tRNA N(3)-cytidine methyltransferase METTL6 (Mettl6), Mus musculus [Q8BVH9]

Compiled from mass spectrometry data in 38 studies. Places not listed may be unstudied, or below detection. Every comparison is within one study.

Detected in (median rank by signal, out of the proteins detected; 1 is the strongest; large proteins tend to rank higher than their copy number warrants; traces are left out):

• fetal liver HSPCs	rank 720 of 3800 (1 study)
• Th17 cells	rank 1500 of 6000 (1 study)
• MH22a cells	rank 2300 of 6300 (1 study)
• glomeruli	rank 3500 of 9700 (1 study)
• Th2 cells	rank 3100 of 7200 (1 study)
• hematopoietic progenitor cells	rank 3100 of 6600 (1 study)
• immortalized macrophages	rank 2800 of 4900 (1 study)
• lymph node T cells	rank 3500 of 7000 (1 study)
• activated splenocytes	rank 3100 of 5000 (1 study)
• IMG microglial cells	rank 4200 of 8300 (1 study)
• neural progenitor cells	rank 3800 of 6300 (1 study)
• pancreatic epithelial cells	rank 3700 of 5400 (1 study)
• embryonic stem cells	rank 4000 of 6500 (6 studies, 1900 to 5000)
• spinal cord stem cell cultures	rank 4500 of 7700 (1 study)
• somites	rank 4500 of 7500 (1 study)
• T cells	rank 4500 of 7400 (1 study)
• tenocytes	rank 4200 of 6200 (1 study)
• blood progenitor cells	rank 4900 of 8300 (1 study)
• BV-2 cells	rank 4900 of 8100 (1 study)
• anterior presomitic mesoderm	rank 4700 of 7500 (1 study)
• thymus	rank 5000 of 8000 (1 study)
• bone marrow inflammatory monocytes	rank 4600 of 6700 (1 study)
• posterior presomitic mesoderm	rank 4900 of 7400 (1 study)
• neuroblastoma tumor	rank 5400 of 8200 (2 studies, 4300 to 6400)
• primary neurons	rank 6300 of 9200 (1 study)

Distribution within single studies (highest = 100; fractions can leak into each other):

• fractions of neural stem cells: cytosol 100, whole 72, nucleus 35

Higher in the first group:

• LPS and IL-4 (24 h) vs naive [CD19+ B cells sorted from lymph nodes of adult C57BL/6 mice]: 5.7× (n=3)
• TLR9 ligand added vs none, in wild-type B cells stimulated with anti-IgM and anti-CD40 [splenic CD23+ B cells from mice, purified and stimulated in vitro]: 1.3× (n=4)
• anti-CD40 (40 h) vs naive [B cells purified from lymph nodes of adult C57BL/6 mice]: 2.7× (n=3)
• anti-CD40 + IL-4 (40 h) vs naive [B cells purified from lymph nodes of adult C57BL/6 mice]: 4.5× (n=3)
• anti-IgM (40 h) vs naive [B cells purified from lymph nodes of adult C57BL/6 mice]: 5.2× (n=3)
• anti-IgM + anti-CD40 (40 h) vs naive [B cells purified from lymph nodes of adult C57BL/6 mice]: 6× (n=3); this study has 2 more such comparisons
• CD3/CD28 stimulation for 48 h vs not stimulated, Foxk1 knockout [CD8+ T cells from wild-type mice]: 2.1× (n=4)
• Usp30 knockout vs wild type, IL-2 maintained [in vitro activated cytotoxic T lymphocytes from mouse, maintained in IL-2]: 1.5× (n=4)
• Usp30 knockout vs wild type, both restimulated with anti-CD3 for 4.5 h plus cycloheximide [in vitro activated cytotoxic T lymphocytes from mouse, maintained in IL-2]: 1.5× (n=4)

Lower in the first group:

• Compound 27 Elovl1 inhibitor (5 days) vs vehicle [cytoplasmic fraction of bone marrow cells from INR leukemic mice co-cultured with bone marrow endothelial cells]: 1.7× (n=3)
• day 3 vs day 0 of reprogramming, wild-type [mouse embryonic fibroblasts and early iPSC colonies during reprogramming with Yamanaka factors]: 1.7× (n=3)
• day 3 vs day 0 of reprogramming, CYLD-deficient [mouse embryonic fibroblasts and early iPSC colonies during reprogramming with Yamanaka factors]: 2.3× (n=3)

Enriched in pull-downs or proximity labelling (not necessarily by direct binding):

• HA-IKZF1 wild-type pull-down vs control cells pull-down [anti-HA pull-downs from mouse B3 pre-B cells]: quantified only in IKZF1 wild type (n=3)

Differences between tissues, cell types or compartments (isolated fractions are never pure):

• nucleus vs whole cell input [mouse neural stem cells]: 2× lower (n=4)
• nucleus vs cytosol [mouse neural stem cells]: 2.8× lower (n=4)

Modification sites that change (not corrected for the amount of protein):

• T16 phosphorylation (Q8BVH9): pilocarpine-induced status epilepticus vs mock treatment, both 4 h after, diazepam given to both [hippocampus of adult male C57BL/6N mice]: 1.4× lower (n=4)